Proteome of wild boar lung (WSL) cells expressing GFP (rows 1–127 of 3048)

WSL is a cell line derived from wild boar lung and is used because cell-culture-adapted African swine fever virus strains grow in it. Here the cells were transiently transfected with a plasmid encoding green fluorescent protein alone, the control for experiments that overexpress a viral protein. Whole cells were lysed in hot SDS and the total protein content was digested and measured.

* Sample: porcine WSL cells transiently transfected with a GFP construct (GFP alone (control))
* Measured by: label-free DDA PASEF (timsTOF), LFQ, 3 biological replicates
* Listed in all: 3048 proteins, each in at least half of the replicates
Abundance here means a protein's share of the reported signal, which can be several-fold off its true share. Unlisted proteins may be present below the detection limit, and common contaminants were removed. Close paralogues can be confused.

| Gene or accession | Name | Amount (%) | Found in |
| --- | --- | --- | --- |
| VIM | Vimentin | 2.1 | 3/3 |
| ENSSSCP00000068357 | ENSSSCG00000047716 H2A clustered histone 12 - HGNC:13671 | 1.8 | 3/3 |
| ENSSSCP00000008216 | ENSSSCG00000039962 heat shock protein family B (small) member 1 - NCBI gene (formerly Entrezgene) 493184 | 1.3 | 3/3 |
| ENSSSCP00000027849 | ENSSSCG00000033566 descr. not available | 1.3 | 3/3 |
| ENSSSCP00000028087 | ENSSSCG00000028355 actin gamma 1 - HGNC:144 | 1.3 | 3/3 |
| H3-3A | Histone H3.3 | 1.1 | 3/3 |
| ENSSSCP00000005658 | ENSSSCG00000005267 annexin A1 - VGNC Symbol VGNC:103026 | 0.96 | 3/3 |
| TUBA1B | Tubulin alpha-1B chain | 0.94 | 3/3 |
| ENSSSCP00000065894 | ENSSSCG00000001137 H1.3 linker histone cluster member - HGNC:4717 | 0.86 | 3/3 |
| ENSSSCP00000047291 | ENSSSCG00000022343 enolase 1 - VGNC Symbol VGNC:87701 | 0.84 | 3/3 |
| ENSSSCP00000014786 | ENSSSCG00000013906 of 1 Hsap:ubiquitin A-52 residue ribosomal protein fusion product 1 - HGNC:12458 | 0.8 | 3/3 |
| ENSSSCP00000016063 | ENSSSCG00000015140 heat shock protein family A (Hsp70) member 8 - NCBI gene (formerly Entrezgene) 100511890 | 0.77 | 3/3 |
| ENSSSCP00000072909 | ENSSSCG00000017907 profilin 1 - NCBI gene (formerly Entrezgene) 100512494 | 0.74 | 3/3 |
| ENSSSCP00000038418 | ENSSSCG00000004489 eukaryotic translation elongation factor 1 alpha 1 - NCBI gene (formerly Entrezgene) 574059 | 0.74 | 3/3 |
| ENSSSCP00000034087 | ENSSSCG00000033854 galectin 1 - VGNC Symbol VGNC:89691 | 0.73 | 3/3 |
| ENSSSCP00000055982 | ENSSSCG00000005601 heat shock protein family A (Hsp70) member 5 - VGNC Symbol VGNC:103107 | 0.63 | 3/3 |
| ENSSSCP00000031651 | ENSSSCG00000006062 tyrosine 3-monooxygenase/tryptophan 5-monooxygenase activation protein zeta - VGNC Symbol VGNC:95047 | 0.57 | 3/3 |
| TUBB | Tubulin beta chain | 0.54 | 3/3 |
| ENSSSCP00000037875 | ENSSSCG00000034058 Rho GDP dissociation inhibitor alpha - VGNC Symbol VGNC:85483 | 0.53 | 3/3 |
| ENSSSCP00000044246 | ENSSSCG00000006395 transgelin 2 - VGNC Symbol VGNC:98875 | 0.51 | 3/3 |
| ENSSSCP00000001854 | ENSSSCG00000001701 heat shock protein 90 alpha family class B member 1 - NCBI gene (formerly Entrezgene) 396742 | 0.49 | 3/3 |
| ENSSSCP00000011058 | ENSSSCG00000010370 annexin A8 - NCBI gene (formerly Entrezgene) 100155930 | 0.48 | 3/3 |
| ENSSSCP00000052173 | ENSSSCG00000012842 ribosomal protein lateral stalk subunit P2 - NCBI gene (formerly Entrezgene) 100513643 | 0.43 | 3/3 |
| ENSSSCP00000030063 | ENSSSCG00000006580 S100 calcium binding protein A2 - VGNC Symbol VGNC:92541 | 0.43 | 3/3 |
| ENSSSCP00000038227 | ENSSSCG00000038989 CRK proto-onco adaptor protein - NCBI gene (formerly Entrezgene) 100192444 | 0.41 | 3/3 |
| ENSSSCP00000034354 | ENSSSCG00000039468 serpin family H member 1 - VGNC Symbol VGNC:92746 | 0.4 | 3/3 |
| MIF | Macrophage migration inhibitory factor | 0.4 | 3/3 |
| ENSSSCP00000055480 | ENSSSCG00000000694 glyceraldehyde-3-phosphate dehydrogenase - VGNC Symbol VGNC:103283 | 0.4 | 3/3 |
| ENSSSCP00000042503 | ENSSSCG00000037274 prothymosin alpha - NCBI gene (formerly Entrezgene) 100294684 | 0.38 | 3/3 |
| ENSSSCP00000028443 | ENSSSCG00000004578 annexin A2 - VGNC Symbol VGNC:103027 | 0.35 | 3/3 |
| NME2 | Nucleoside diphosphate kinase B | 0.35 | 3/3 |
| EEF1B | Elongation factor 1-beta | 0.34 | 3/3 |
| ENSSSCP00000063897 | ENSSSCG00000037046 tubulin beta 4B class IVb - VGNC Symbol VGNC:94580 | 0.33 | 3/3 |
| ENSSSCP00000044127 | ENSSSCG00000010517 phosphoglycerate mutase 1 - HGNC:8888 | 0.33 | 3/3 |
| HSPA1B | Heat shock 70 kDa protein 1B | 0.32 | 3/3 |
| ENSSSCP00000066328 | ENSSSCG00000025928 of 1 Hsap:ribosomal protein L18 - HGNC:10310 | 0.32 | 3/3 |
| ENSSSCP00000065439 | ENSSSCG00000016998 nucleophosmin 1 - HGNC:7910 | 0.32 | 3/3 |
| ENSSSCP00000017034 | ENSSSCG00000016078 heat shock protein family E (Hsp10) member 1 - NCBI gene (formerly Entrezgene) 397575 | 0.32 | 3/3 |
| ENSSSCP00000047456 | ENSSSCG00000016077 heat shock protein family D (Hsp60) member 1 - NCBI gene (formerly Entrezgene) 492279 | 0.32 | 3/3 |
| CRYAB | Alpha-crystallin B chain | 0.32 | 3/3 |
| ENSSSCP00000008561 | ENSSSCG00000008017 NME/NM23 nucleoside diphosphate kinase 3 - VGNC Symbol VGNC:90791 | 0.31 | 3/3 |
| ENSSSCP00000052402 | ENSSSCG00000002535 heat shock protein 90 alpha family class A member 1 - NCBI gene (formerly Entrezgene) 397028 | 0.31 | 3/3 |
| RPSA | Small ribosomal subunit protein uS2 | 0.3 | 3/3 |
| ENSSSCP00000043442 | ENSSSCG00000022545 calmodulin 3 - NCBI gene (formerly Entrezgene) 396838 | 0.3 | 3/3 |
| ENSSSCP00000041838 | ENSSSCG00000010340 peroxiredoxin like 2A - VGNC Symbol VGNC:91892 | 0.29 | 3/3 |
| LDHB | L-lactate dehydrogenase B chain | 0.29 | 3/3 |
| ENSSSCP00000051984 | ENSSSCG00000022760 heteroous nuclear ribonucleoprotein K - NCBI gene (formerly Entrezgene) 100622191 | 0.29 | 3/3 |
| ENSSSCP00000035742 | ENSSSCG00000000685 triosephosphate isomerase 1 - NCBI gene (formerly Entrezgene) 100157582 | 0.27 | 3/3 |
| ENSSSCP00000048817 | ENSSSCG00000036350 descr. not available | 0.27 | 3/3 |
| ENSSSCP00000007012 | ENSSSCG00000006578 S100 calcium binding protein A4 - VGNC Symbol VGNC:92543 | 0.27 | 3/3 |
| RPS18 | Small ribosomal subunit protein uS13 | 0.27 | 3/3 |
| ENSSSCP00000046493 | ENSSSCG00000000252 keratin 8 - VGNC Symbol VGNC:89596 | 0.27 | 3/3 |
| ENSSSCP00000014907 | ENSSSCG00000014020 calnexin - VGNC Symbol VGNC:86167 | 0.26 | 3/3 |
| ENSSSCP00000034151 | ENSSSCG00000004570 tropomyosin 1 - VGNC Symbol VGNC:103194 | 0.26 | 3/3 |
| CFL1 | Cofilin-1 | 0.25 | 3/3 |
| ENSSSCP00000005064 | ENSSSCG00000004700 protein disulfide isomerase family A member 3 - VGNC Symbol VGNC:91272 | 0.25 | 3/3 |
| ENSSSCP00000034673 | ENSSSCG00000015073 transgelin - VGNC Symbol VGNC:93730 | 0.25 | 3/3 |
| ENSSSCP00000050515 | ENSSSCG00000039071 of 1 Hsap:chloride intracellular channel 1 - HGNC:2062 | 0.25 | 3/3 |
| RPL23 | Large ribosomal subunit protein uL14 | 0.25 | 3/3 |
| ENSSSCP00000032171 | ENSSSCG00000035080 ribosomal protein L23a - VGNC Symbol VGNC:92426 | 0.24 | 3/3 |
| ENSSSCP00000010408 | ENSSSCG00000009746 RAN member RAS oncogene family - HGNC:9846 | 0.24 | 3/3 |
| ENSSSCP00000062987 | ENSSSCG00000039544 descr. not available | 0.24 | 3/3 |
| ENSSSCP00000045861 |  | 0.23 | 3/3 |
| ENSSSCP00000060333 | ENSSSCG00000039506 myosin light chain 6 - NCBI gene (formerly Entrezgene) 396807 | 0.23 | 3/3 |
| ENSSSCP00000042248 | ENSSSCG00000006496 lamin A/C - VGNC Symbol VGNC:98815 | 0.23 | 3/3 |
| ENSSSCP00000018556 | ENSSSCG00000017509 descr. not available | 0.22 | 3/3 |
| ENSSSCP00000016026 | ENSSSCG00000036296 ribosomal protein S25 - HGNC:10413 | 0.22 | 3/3 |
| ENSSSCP00000004246 | ENSSSCG00000003930 ribosomal protein S8 - VGNC Symbol VGNC:98607 | 0.22 | 3/3 |
| ENSSSCP00000071705 | ENSSSCG00000020830 of 1 Hsap:nascent polypeptide associated complex subunit alpha - HGNC:7629 | 0.22 | 3/3 |
| ENSSSCP00000062532 | ENSSSCG00000010682 peroxiredoxin 3 - VGNC Symbol VGNC:91782 | 0.22 | 3/3 |
| SRSF2 | Serine/arginine-rich splicing factor 2 | 0.22 | 3/3 |
| RPL31 | Large ribosomal subunit protein eL31 | 0.22 | 3/3 |
| ENSSSCP00000033130 | ENSSSCG00000006079 reactive intermediate imine deaminase A homolog - VGNC Symbol VGNC:98847 | 0.22 | 3/3 |
| ENSSSCP00000040223 | ENSSSCG00000017957 eukaryotic translation initiation factor 4A1 - VGNC Symbol VGNC:98989 | 0.21 | 3/3 |
| ENSSSCP00000054893 | ENSSSCG00000012365 moesin - VGNC Symbol VGNC:90426 | 0.21 | 3/3 |
| ENSSSCP00000052464 | ENSSSCG00000001930 of 1 Hsap:poly(ADP-ribose) polymerase family member 6 - HGNC:26921 | 0.21 | 3/3 |
| ENSSSCP00000006990 | ENSSSCG00000006556 tropomyosin 3 - VGNC Symbol VGNC:98877 | 0.21 | 3/3 |
| ENSSSCP00000039090 | ENSSSCG00000039148 prolyl 4-hydroxylase subunit beta - VGNC Symbol VGNC:91135 | 0.2 | 3/3 |
| ENSSSCP00000040219 | ENSSSCG00000032111 ribosomal protein L7 - VGNC Symbol VGNC:98850 | 0.2 | 3/3 |
| ENSSSCP00000022947 | ENSSSCG00000028485 Y-box binding protein 1 - VGNC Symbol VGNC:98681 | 0.2 | 3/3 |
| ENSSSCP00000036235 | ENSSSCG00000003042 descr. not available | 0.2 | 3/3 |
| ENSSSCP00000015774 | ENSSSCG00000014855 ribosomal protein S3 - NCBI gene (formerly Entrezgene) 733671 | 0.19 | 3/3 |
| RPLP0 | Large ribosomal subunit protein uL10 | 0.19 | 3/3 |
| ENSSSCP00000027026 | ENSSSCG00000024974 ribosomal protein L13 - NCBI gene (formerly Entrezgene) 100628232 | 0.19 | 3/3 |
| ENSSSCP00000069599 | ENSSSCG00000016275 nucleolin - VGNC Symbol VGNC:96433 | 0.19 | 3/3 |
| ENSSSCP00000048699 | ENSSSCG00000033673 solute carrier family 25 member 6 - VGNC Symbol VGNC:98321 | 0.19 | 3/3 |
| ENSSSCP00000005345 | ENSSSCG00000004970 ribosomal protein lateral stalk subunit P1 - NCBI gene (formerly Entrezgene) 100170119 | 0.19 | 2/3 |
| ENSSSCP00000014220 | ENSSSCG00000013381 ribosomal protein S13 - VGNC Symbol VGNC:100853 | 0.19 | 3/3 |
| RPL35 | Large ribosomal subunit protein uL29 | 0.19 | 3/3 |
| LDHA | L-lactate dehydrogenase A chain | 0.18 | 3/3 |
| ENSSSCP00000073047 | ENSSSCG00000047932 heat shock protein family A (Hsp70) member 6 - NCBI gene (formerly Entrezgene) 396906 | 0.18 | 2/3 |
| ENSSSCP00000020154 | ENSSSCG00000021084 S100 calcium binding protein A6 - VGNC Symbol VGNC:92545 | 0.18 | 3/3 |
| ENSSSCP00000024485 | ENSSSCG00000038947 heteroous nuclear ribonucleoprotein C - NCBI gene (formerly Entrezgene) 100626496 | 0.18 | 3/3 |
| ENSSSCP00000070379 | ENSSSCG00000025486 malate dehydrogenase 2 - NCBI gene (formerly Entrezgene) 397039 | 0.18 | 3/3 |
| RPS28 | Small ribosomal subunit protein eS28 | 0.17 | 3/3 |
| ENSSSCP00000000432 | ENSSSCG00000000405 of 1 Hsap:ATP synthase F1 subunit beta - HGNC:830 | 0.17 | 3/3 |
| ENSSSCP00000024145 | ENSSSCG00000033697 descr. not available | 0.17 | 3/3 |
| ENSSSCP00000058493 | ENSSSCG00000040470 ribosomal protein S20 - NCBI gene (formerly Entrezgene) 414395 | 0.17 | 3/3 |
| CALR | Calreticulin | 0.17 | 3/3 |
| ENSSSCP00000043939 | ENSSSCG00000013736 peroxiredoxin 2 - VGNC Symbol VGNC:100334 | 0.17 | 3/3 |
| ENSSSCP00000020264 | ENSSSCG00000024316 cytochrome c oxidase subunit 5A - VGNC Symbol VGNC:86924 | 0.17 | 3/3 |
| ENSSSCP00000006060 | ENSSSCG00000005656 SET nuclear proto-onco - NCBI gene (formerly Entrezgene) 100514028 | 0.17 | 3/3 |
| ENSSSCP00000055545 | ENSSSCG00000015106 hypoxia up-regulated 1 - VGNC Symbol VGNC:89014 | 0.17 | 3/3 |
| ENSSSCP00000022609 | ENSSSCG00000029785 ribosomal protein S9 - VGNC Symbol VGNC:92449 | 0.17 | 3/3 |
| ENSSSCP00000032967 | ENSSSCG00000003914 peroxiredoxin 1 - VGNC Symbol VGNC:98542 | 0.17 | 3/3 |
| ENSSSCP00000074234 | ENSSSCG00000008633 protein disulfide isomerase family A member 6 - VGNC Symbol VGNC:91275 | 0.17 | 3/3 |
| ENSSSCP00000013894 | ENSSSCG00000013064 eukaryotic translation elongation factor 1 gamma - VGNC Symbol VGNC:87555 | 0.16 | 3/3 |
| ENSSSCP00000028293 | ENSSSCG00000020817 ribosomal protein S16 - VGNC Symbol VGNC:98606 | 0.16 | 3/3 |
| ENSSSCP00000063328 | ENSSSCG00000012856 nucleosome assembly protein 1 like 4 - VGNC Symbol VGNC:90577 | 0.16 | 3/3 |
| ENSSSCP00000003207 | ENSSSCG00000002965 actinin alpha 4 - VGNC Symbol VGNC:85047 | 0.16 | 3/3 |
| RPL27 | Large ribosomal subunit protein eL27 | 0.16 | 3/3 |
| ENSSSCP00000033484 | ENSSSCG00000000288 heteroous nuclear ribonucleoprotein A1 - VGNC Symbol VGNC:88918 | 0.16 | 3/3 |
| VDAC1 | Non-selective voltage-gated ion channel VDAC1 | 0.16 | 3/3 |
| TMSB4 | Thymosin beta-4 | 0.16 | 3/3 |
| ENSSSCP00000032057 | ENSSSCG00000034137 peptidylprolyl isomerase B - VGNC Symbol VGNC:98210 | 0.16 | 3/3 |
| ENSSSCP00000006387 | ENSSSCG00000005979 annexin A13 - VGNC Symbol VGNC:85368 | 0.16 | 3/3 |
| ENSSSCP00000056850 | ENSSSCG00000014022 heteroous nuclear ribonucleoprotein H1 - VGNC Symbol VGNC:88920 | 0.16 | 3/3 |
| ENSSSCP00000051450 | ENSSSCG00000031381 ADP ribosylation factor 3 - NCBI gene (formerly Entrezgene) 100301570 | 0.16 | 3/3 |
| ENSSSCP00000030365 | ENSSSCG00000006612 S100 calcium binding protein A10 - VGNC Symbol VGNC:92536 | 0.16 | 3/3 |
| ENSSSCP00000045176 | ENSSSCG00000036716 ribosomal protein L37a - VGNC Symbol VGNC:98296 | 0.15 | 3/3 |
| PPIA | Peptidyl-prolyl cis-trans isomerase A | 0.15 | 3/3 |
| ENSSSCP00000009706 | ENSSSCG00000009097 annexin A5 - VGNC Symbol VGNC:85370 | 0.15 | 3/3 |
| SRSF1 | Serine/arginine-rich splicing factor 1 | 0.15 | 3/3 |
| ENSSSCP00000010879 | ENSSSCG00000010203 of 1 Hsap:heterogeneous nuclear ribonucleoprotein F - HGNC:5039 | 0.15 | 3/3 |
| ENSSSCP00000072351 | ENSSSCG00000033019 descr. not available | 0.15 | 3/3 |
| PRDX6 | Peroxiredoxin-6 | 0.15 | 3/3 |
| ENSSSCP00000008922 | ENSSSCG00000008359 RAB1A member RAS onco family - NCBI gene (formerly Entrezgene) 595116 | 0.15 | 3/3 |

Cytoskeletal proteins such as vimentin, actin and tubulins rank near the top, together with core histones, annexins, heat shock proteins and glycolytic enzymes, the typical makeup of a cultured mesenchymal-like cell. The small heat shock proteins HSPB1 and alpha-crystallin B are notably abundant.